Rhodotorula toruloides RHTO_03089 (GAF domain-like protein)

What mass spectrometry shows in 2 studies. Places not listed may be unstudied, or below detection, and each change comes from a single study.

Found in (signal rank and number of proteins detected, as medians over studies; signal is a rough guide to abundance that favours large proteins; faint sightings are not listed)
- cultured cells  #730 of 2600 (2 studies, 660 to 810)

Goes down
- 120 h stationary phase vs 48 h exponential phase — Rhodotorula toruloides cells grown on xylose in batch bioreactors — 1.6x (n=3)
- 168 h late stationary phase vs 48 h exponential phase — Rhodotorula toruloides cells grown on xylose in batch bioreactors — 1.6x (n=3)